# Equus caballus RAB11A – Ras-related protein Rab-11A

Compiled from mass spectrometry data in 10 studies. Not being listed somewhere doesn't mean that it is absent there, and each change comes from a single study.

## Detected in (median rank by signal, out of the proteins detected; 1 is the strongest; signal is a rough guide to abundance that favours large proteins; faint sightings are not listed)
* superficial digital flexor tendon  rank 300 of 4600 (1 study)
* common digital extensor tendon  rank 280 of 3800 (1 study)
* deep digital flexor tendon  rank 320 of 3900 (1 study)
* yolk sac fluid  rank 170 of 660 (1 study)
* endometrium  rank 410 of 2000 (1 study)
* articular cartilage  rank 550 of 3000 (1 study)
* seminal plasma  rank 270 of 550 (1 study)
* left ventricle  rank 630 of 2700 (1 study)
* right atrium  rank 710 of 3000 (1 study)
* synovial fluid  rank 340 of 670 (1 study)
* left atrium  rank 730 of 2800 (2 studies, 670 to 790)
* dental pulp  rank 550 of 880 (1 study)
* myofibroblasts  rank 1100 of 3200 (1 study)